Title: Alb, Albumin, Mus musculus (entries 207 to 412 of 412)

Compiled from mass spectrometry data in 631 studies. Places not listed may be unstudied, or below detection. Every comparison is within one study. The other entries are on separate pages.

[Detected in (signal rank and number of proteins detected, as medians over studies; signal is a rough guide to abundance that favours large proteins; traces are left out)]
- naive CD4+ T cells	#1400 of 3800 (3 studies, 200 to 1500)
- Paneth cells (Mus musculus with Salmonella enterica)	#1600 of 4600 (1 study)
- Paneth cells	#1700 of 4600 (1 study)
- pulmonary artery smooth muscle cells	#1200 of 2200 (1 study)
- T cells	#1700 of 4000 (1 study)
- natural killer cells	#1900 of 4600 (2 studies, 1500 to 2300)
- pancreatic epithelial cells	#2300 of 5400 (1 study)
- spleen B cells	#3500 of 5300 (1 study)

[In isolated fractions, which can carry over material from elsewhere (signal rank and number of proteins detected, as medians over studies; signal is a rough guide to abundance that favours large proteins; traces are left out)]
- liver, post-nuclear supernatant	#1 of 3800 (1 study)
- blood serum, HDL	#1 of 610 (1 study)
- liver, cytoplasm	#4 of 6600 (1 study)
- bronchoalveolar lavage fluid, extracellular vesicles	#1 of 330 (1 study)
- lung, insoluble fraction	#3 of 2000 (1 study)
- lung, soluble fraction	#4 of 1900 (1 study)
- blood serum, extracellular vesicles (Mus musculus with Leishmania infantum)	#2 of 280 (1 study)
- lung, nuclear extract	#11 of 7400 (1 study)
- heart left ventricle, soluble fraction	#12 of 3800 (1 study)
- blood serum, depleted of abundant proteins	#5 of 660 (4 studies, 1 to 27)
- kidney, extracted fraction	#10 of 2300 (1 study)
- kidney, nuclear extract	#18 of 7200 (1 study)
- skeletal muscle, soluble fraction	#12 of 3100 (1 study)
- gastrocnemius muscle, soluble fraction	#19 of 4300 (1 study)
- liver, extracellular matrix	#17 of 2800 (1 study)
- tail tendon, soluble fraction	#17 of 2600 (1 study)
- brain microvessels, microvascular fragments	#34 of 9100 (1 study)
- cerebrospinal fluid, depleted of abundant proteins	#7 of 220 (1 study)
- blood serum, VLDL	#15 of 960 (1 study)
- liver, membranes	#29 of 3500 (1 study)
- liver, ribosomes	#9 of 280 (1 study)
- primary hepatocytes, insoluble fraction	#27 of 2200 (1 study)
- tail tendon, high salt/SDS extract	#25 of 1100 (1 study)
- blood plasma, VLDL	#10 of 170 (1 study)
- heart, amyloid fibrils	#15 of 310 (1 study)
- blood serum, glycoprotein enrichment	#21 of 600 (1 study)
- cerebral cortex, cytosol	#82 of 8200 (1 study)
- spleen, amyloid fibrils	#8 of 77 (1 study)
- pancreas, soluble fraction	#60 of 4000 (1 study)
- blood plasma, extracellular vesicles	#38 of 1500 (3 studies, 1 to 53)
- retina, membranes	#64 of 4200 (1 study)
- blood plasma, extracellular vesicles (Mus musculus with Homo sapiens with Plasmodium vivax)	#16 of 250 (1 study)
- bone marrow, membranes	#96 of 8500 (1 study)
- hippocampus, cytosol	#94 of 7800 (1 study)
- Engelbreth-Holm-Swarm sarcoma, extracellular matrix	#50 of 1600 (1 study)
- spinal cord, insoluble fraction	#84 of 3800 (1 study)
- skeletal muscle, myofibrillar fraction	#46 of 1100 (1 study)
- bone marrow, cytoplasm	#120 of 7300 (1 study)
- blood plasma, depleted of abundant proteins	#19 of 130 (2 studies, 1 to 37)
- urinary bladder, integral membranes	#75 of 1800 (1 study)
- pancreas, peptide fraction (molecular weight cut-off filtrate)	#40 of 510 (1 study)
- heart, integral membranes	#70 of 1100 (1 study)
- liver, nucleus	#110 of 2800 (1 study)
- skeletal muscle, integral membranes	#72 of 1100 (1 study)
- liver, nuclear extract	#180 of 6500 (1 study)
- heart, membranes	#120 of 2700 (1 study)
- kidney, integral membranes	#96 of 1700 (1 study)
- heart, decellularized extracellular matrix	#120 of 2600 (1 study)
- brain, extracellular vesicles	#110 of 1700 (4 studies, 88 to 170)
- cerebellum, synaptic membranes	#150 of 3000 (1 study)
- pancreas, extracellular matrix-enriched fraction	#100 of 1200 (1 study)
- brain, peptide fraction (molecular weight cut-off filtrate)	#79 of 630 (1 study)
- HEp3 xenograft tumor, extracellular matrix (Homo sapiens with Mus musculus)	#45 of 180 (1 study)
- striatum, synaptic mitochondria	#120 of 1000 (1 study)
- frontal cortex, synaptosomes	#210 of 3000 (1 study)
- prostate dorsolateral lobe, extracellular matrix	#130 of 1200 (1 study)
- skeletal muscle, insoluble fraction	#160 of 1800 (1 study)
- brain and spinal cord, myelin	#260 of 4400 (1 study)
- brain, synaptosomes	#170 of 1800 (1 study)
- feces, extracellular proteins (Mus musculus with microbial community)	#80 of 370 (1 study)
- prefrontal cortex, synaptic membranes	#230 of 3100 (1 study)
- brown adipose tissue, mitochondria	#150 of 1300 (4 studies, 65 to 180)
- brain, myelin	#150 of 1300 (2 studies, 60 to 250)
- liver, mitochondria	#200 of 2000 (7 studies, 34 to 260)
- cerebral cortex, synaptic fraction	#200 of 1700 (1 study)
- heart, mitochondria	#170 of 1300 (6 studies, 61 to 240)
- hippocampus, synaptic membranes	#260 of 2900 (1 study)
- inferior colliculus, synaptosome-enriched P2 fraction	#340 of 4700 (1 study)
- cerebral cortex, synaptosomes	#410 of 6400 (2 studies, 320 to 500)
- striatum, extracellular vesicles	#150 of 790 (1 study)
- spleen, integral membranes	#280 of 2200 (1 study)
- striatum, synaptosomes	#520 of 7800 (1 study)
- brain, synaptoneurosomes	#390 of 4300 (1 study)
- kidney tubular epithelial cells, mitochondria	#240 of 1400 (1 study)
- brain, membranes	#420 of 3900 (3 studies, 350 to 680)
- skeletal muscle, mitochondria	#230 of 1000 (1 study)
- retina outer nuclear layer, outer nuclear layer	#430 of 3200 (1 study)
- cerebral cortex, synaptoneurosomes	#730 of 8600 (1 study)
- hippocampus, synaptosomes	#560 of 3900 (6 studies, 280 to 890)
- striatum, synaptic membranes	#460 of 2700 (2 studies, 360 to 560)
- brain, nucleus	#560 of 3100 (1 study)
- kidney, mitochondria	#420 of 1600 (1 study)
- brain, mitochondria	#560 of 2400 (3 studies, 370 to 710)

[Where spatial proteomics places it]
- cytoplasm (UniProt gives secreted)	liver

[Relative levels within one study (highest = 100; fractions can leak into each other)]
- podocytes 100, mesangial cells 32, glomerular endothelial cells 21
- lung 100, heart 61, spleen 34, skeletal muscle 31, down to telencephalon 14
- kidney 100, liver 91, brain 37
- lung 100, kidney 14, spleen 5, thymus 1
- tendon 100, skeletal muscle 39, muscle-tendon junction 29
- kidney 100, liver 77, brain 19
- subcutaneous white adipose tissue 100, heart 66, skeletal muscle 61, gonadal adipose tissue 55, down to small intestine 2
- sciatic nerve 100, paw skin 74, dorsal root ganglion 72, dorsal spinal cord 26
- septum 100, cerebellum 78, tectum 62, olfactory bulb 58, down to frontal cortex 48

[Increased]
- day 15 vs day 13 [amniotic fluid of mouse fetuses]: 1.7-fold (n=3)
- day 17 vs day 15 [amniotic fluid of mouse fetuses]: 2.6-fold (n=3)
- day 17 vs day 11 [amniotic fluid of mouse fetuses]: 7.7-fold (n=3)
- MYCi361 vs untreated, both activated [primary B cells from mouse lymph nodes]: 1.5-fold (n=3)
- anti-CD40 (40 h) vs naive [B cells purified from lymph nodes of adult C57BL/6 mice]: 2.1-fold (n=3)
- Compound 27 Elovl1 inhibitor (5 days) vs vehicle [cytoplasmic fraction of bone marrow cells from INR leukemic mice co-cultured with bone marrow endothelial cells]: 1.8-fold (n=3)
- lysolecithin lesion at 7 dpi vs no injection [corpus callosum of mice]: 6.2-fold (n=4)
- lysolecithin lesion at 14 dpi vs no injection [corpus callosum of mice]: 2.4-fold (n=5)
- 2'-fucosyllactose supplementation vs none, both on a high-fat diet [faeces of mice]: 14-fold (n=9)
- COX10 knockout vs wild type [gastrocnemius muscle of adult male mice]: 1.6-fold (n=3)
- nephrin immunization vs PBS control [isolated glomeruli from kidneys of mice]: 2.3-fold (n=6)
- heterozygous Chchd10 mutant knock-in vs wild type [heart tissue of mice]: 1.6-fold (n=4)
- desmin knock-out vs wild type [left ventricular cardiac tissue of six-month-old mice]: 1.7-fold (n=5)
- unilateral ureteral obstruction vs sham operation [kidney of adult mice]: 1.8-fold (n=5)
- AML1-ETO-driven vs MLL-AF9-driven leukemia [leukemia stem cell-enriched GFP+Kit+ bone marrow cells from mice transplanted with LSK cells transduced with an oncogene]: 1.9-fold (n=4)
- DEN-induced tumor vs saline-treated liver [mitochondria isolated from liver of adult C3H/HeJ mice]: 3.8-fold (n=8)
- DEN-induced tumor vs nontumor tissue of DEN-treated mice [mitochondria isolated from liver of adult C3H/HeJ mice]: 4.3-fold (n=9)
- SEKI melanoma xenograft cachexia vs tumour-free controls, females [liver of BALB/c nude mice]: 1.3-fold (n=2)
- SEKI melanoma xenograft cachexia vs tumour-free controls, males [liver of BALB/c nude mice]: 1.5-fold (n=2)
- MYC-driven hepatocellular carcinoma (MYC on) vs normal liver (MYC off) [liver of LAP-tTA/tetO-MYC mice]: 5.6-fold (n=9)
- high-fat diet vs regular chow diet, 6 months [liver of Ldlr-deficient mice]: 1.7-fold (n=6)
- bleomycin-induced fibrosis at day 28 vs healthy day 0 [lung tissue of mice]: 1.5-fold (n=4)
- bleomycin vs saline, in Vcan heterozygous mice [lung tissue of mice]: 2.3-fold (n=3)
- bleomycin (21 days) vs PBS, in wild type [lung of adult C57BL/6J mice]: 2.5-fold (n=3)
- E15.5 vs E14 [neocortex lysate of CD-1 mice]: 1.6-fold (n=3)
- P0 vs E17 [neocortex lysate of CD-1 mice]: 2-fold (n=3)
- E17 vs E15.5 [polysome fraction from neocortex of CD-1 mice]: 1.6-fold (n=3)
- cerulein-induced acute pancreatitis vs sham [pancreas of mice]: 2.1-fold (n=6)
- hormone pellet (8 weeks) vs untreated [prostate tissue of mice]: 1.9-fold (n=7)
- Pkp2 conditional knockout vs control [right ventricle of mice]: 1.6-fold (n=5)
- old vs young [back skin of mice]: 1.6-fold (n=4)
- skin incision vs sham [skin of mice]: 2.6-fold (n=3)
- spinal cord injury (1 day) vs sham [spinal cord of mice]: 5-fold (n=3)
- 4 weeks vs 1 week of age [spleen of C57BL/6J mice]: 2.8-fold (n=10)
- activated (CD11a-positive) vs control (CD11a-negative) CD4+ T cells, in P2rx7 knockout mice [flow-sorted splenic CD4+ T cells from Plasmodium chabaudi-infected mice at day 6 of infection]: 2.6-fold (n=3)
- corneal abrasion (18 h) vs basal, in Pax6+/+ mice [tears of adult female mice]: 54-fold (n=5)
- corneal abrasion (18 h) vs basal, in Pax6+/- mutant mice [tears of adult female mice]: 38-fold (n=5)
- corneal abrasion (18 h) vs basal, in Pax6+/+ mice [tears of adult male mice]: 9.9-fold (n=5)
- corneal abrasion (18 h) vs basal, in Pax6+/- mutant mice [tears of adult male mice]: 54-fold (n=5)
- Pax6+/- mutant vs Pax6+/+ control, basal tears [tears of adult female mice]: 4.2-fold (n=5)
- human aromatase overexpression (AROM+) vs wild type [testis of 11-month-old male mice]: 3-fold (n=3)

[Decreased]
- LPS + IL-4 stimulation vs naive [primary B cells from mouse lymph nodes, activated in culture]: 6.2-fold (n=3)
- LPS and IL-4 (24 h) vs naive [CD19+ B cells sorted from lymph nodes of adult C57BL/6 mice]: 1.9-fold (n=3)
- anti-CD40 + IL-4 (40 h) vs naive [B cells purified from lymph nodes of adult C57BL/6 mice]: 2.6-fold (n=3)
- anti-IgM (40 h) vs naive [B cells purified from lymph nodes of adult C57BL/6 mice]: 4-fold (n=3)
- anti-IgM + anti-CD40 (40 h) vs naive [B cells purified from lymph nodes of adult C57BL/6 mice]: 3.9-fold (n=3)
- anti-IgM + anti-CD40 + IL-4 (40 h) vs naive [B cells purified from lymph nodes of adult C57BL/6 mice]: 5-fold (n=3)
- anti-IgM + IL-4 (40 h) vs naive [B cells purified from lymph nodes of adult C57BL/6 mice]: 5.8-fold (n=3)
- 5 days after Trypanosoma brucei brucei infection vs before infection, in control Black mice [blood plasma of C57BL/6 (Black) mice]: 3.3-fold (n=4)
- 5 days after Trypanosoma brucei brucei infection vs before infection, in haptoglobin-knockout mice [blood plasma of haptoglobin-knockout mice]: 2.3-fold (n=4)
- 12 days after Trypanosoma brucei brucei infection vs before infection, in control Black mice [blood plasma of C57BL/6 (Black) mice]: 3.2-fold (n=3)
- 12 days after Trypanosoma brucei brucei infection vs before infection, in haptoglobin-knockout mice [blood plasma of haptoglobin-knockout mice]: 2.1-fold (n=3)
- malaria-associated ARDS at 7 days post-infection vs uninfected control [TCA/acetone-precipitated serum of adult male DBA/2 mice]: 1.8-fold (n=4)
- malaria-associated ARDS at 9 days post-infection vs uninfected control [TCA/acetone-precipitated serum of adult male DBA/2 mice]: 1.8-fold (n=4)
- 4 weeks vs 1 week of age [brain of C57BL/6J mice]: 2.6-fold (n=9)
- Pex2 knockout vs control [brainstem of 10-day-old mice]: 1.9-fold (n=5)
- LPS (48 h) vs unchallenged, wild type mice [bronchoalveolar lavage fluid of mice]: 1.9-fold
- LPS (48 h) vs unchallenged, mannose receptor knockout mice [bronchoalveolar lavage fluid of mice]: 1.7-fold
- germ-free vs conventional microbiota [cecum of adult female C57BL/6J mice]: 1.6-fold (n=7)
- Pex2 knockout vs control [cerebellum of 10-day-old mice]: 2.1-fold (n=5)
- Pex2 knockout vs control [cerebral cortex of 10-day-old mice]: 1.6-fold (n=5)
- neonatal vs normal-hearing adult [cochleae of male BALB/c mice vs cochleae of adult male BALB/c mice]: 1.8-fold (n=3)
- DSS colitis vs untreated [FFPE colon tissue of mice]: 2.5-fold (n=3)
- 8 weeks high-fat diet vs 8 weeks regular chow [epididymal visceral white adipose tissue of mice]: 1.7-fold (n=5)
- high-fat diet vs control diet [faeces of mice]: 7.1-fold (n=9)
- Ant1 knockout vs wild type [hearts of C57BL/6J mice]: 1.5-fold (n=3)
- Coxiella burnetii infection vs uninfected [extracellular vesicles from J774 mouse macrophage cultures]: 1.6-fold
- 4 weeks vs 1 week of age [kidney of C57BL/6J mice]: 1.7-fold (n=10)
- Apc/Smad4 intestinal cancer cachexia vs wild-type littermates, females [liver of C57BL/6N-background mice]: 2.1-fold (n=2)
- Apc/Smad4 intestinal cancer cachexia vs wild-type littermates, males [liver of C57BL/6N-background mice]: 1.7-fold (n=2)
- NPLC0393 vs no NPLC0393, both with CCl4 [liver of male C57BL/6 mice]: 1.8-fold (n=3)
- hepatocyte Tsc1 knockout vs wild type [livers of adult female mice after 24 h fasting]: 1.7-fold (n=4)
- hepatocyte Tsc1 knockout with RagA GTP vs wild type [livers of adult female mice after 24 h fasting]: 2.9-fold (n=4)
- liver-specific Lonp1 knockout vs wild type [liver of mice]: 1.5-fold (n=3)
- Adh5 knockout vs wild type, both bleomycin-treated [lung of adult C57BL/6J mice]: 2.1-fold (n=3)
- APP NL-G-F knock-in vs wild type, 12 months old [CD11b-positive microglia isolated from cerebrum of mice]: 2.1-fold (n=3)
- 24 h 2D culture of primary hepatocytes vs whole liver [primary hepatocytes isolated from liver of adult male C57BL/6NTac mice and 2D-cultured vs liver of adult male C57BL/6NTac mice]: 2.1-fold (n=8)
- high-fat diet vs control diet [subcutaneous white adipose tissue of adult male C57BL/6 mice]: 1.9-fold (n=6)
- high-fat diet in low responders vs control diet [subcutaneous white adipose tissue of adult male C57BL/6 mice]: 2.1-fold (n=5)
- oim/oim vs wild type, C57BL/6J background [tail tendon of 18-week-old female C57BL/6J mice, high-salt and SDS extract fraction]: 2.2-fold (n=3)
- female vs male, in young mice [tear fluid of C57BL/6 mice]: 2.4-fold (n=9)

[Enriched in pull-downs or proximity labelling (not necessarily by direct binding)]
- AMPK-alpha pull-down vs normal IgG pull-down, after sham injury [immunoprecipitates from lysed sciatic dorsal root ganglia of adult mice]: 2-fold (n=2)
- anti-Z-AAT immunoprecipitation in PiZ mice vs in wild-type mice [anti-human alpha-1 antitrypsin immunoprecipitates from livers of male C57BL/6J mice]: 4-fold (n=4)
- B2 SINE 5' fragment RNA pull-down vs biotin-only pull-down [sciatic nerve axoplasm of mice, pulled down with biotinylated RNA]: 4.1-fold (n=3)

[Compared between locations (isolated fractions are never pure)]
- cerebellum vs frontal cortex [Mus musculus]: 1.5-fold higher (n=8)
- GFP-positive interneurons vs GFP-negative cells, both sham [Mus musculus]: 2.9-fold lower (n=6)
- dorsal spinal cord vs dorsal root ganglia [Mus musculus]: 2.7-fold lower (n=6)
- heart vs skeletal muscle [Mus musculus]: 1.9-fold higher (n=4)
- kidney vs brain [Mus musculus]: 2.7-fold higher (n=2)
- kidney vs brain [Mus musculus]: 5.1-fold higher (n=2)
- kidney vs liver, ZT4 [Mus musculus nuclear extract]: 4.4-fold higher (n=3)
- kidney vs liver, ZT7 [Mus musculus nuclear extract]: 3.7-fold higher (n=3)
- lobule layer 8 vs lobule layer 1 [hepatocytes sorted by CD73 and E-cadherin from mouse liver]: 2.3-fold higher (n=5)
- liver vs brain [Mus musculus]: 2.5-fold higher (n=2)
- pericentric heterochromatin vs whole nuclei, liver [Mus musculus liver]: 35-fold lower (n=3)
- liver vs brain [Mus musculus]: 3.9-fold higher (n=2)
- lung vs kidney [Mus musculus]: 6.4-fold higher (n=3)
- lung vs liver, ZT7 [Mus musculus nuclear extract]: 12-fold higher (n=3)
- lung vs liver, ZT10 [Mus musculus nuclear extract]: 4.9-fold higher (n=3)
- sorted mast cells vs total peritoneal exudate cells [Mus musculus]: 3.5-fold lower (n=6)
- podocytes vs endothelial cells [Mus musculus]: 4.6-fold higher (n=5)
- outer nuclear layer vs photoreceptor segments, in control mice [Mus musculus]: 5.5-fold higher (n=6)
- tendon vs central muscle [soleus muscle of mice, dissected into parts]: 2.5-fold higher (n=4)
- tendon vs muscle-tendon junction [soleus muscle of mice, dissected into parts]: 3.1-fold higher (n=4)
- thymus vs spleen [Mus musculus]: 5.1-fold lower (n=3)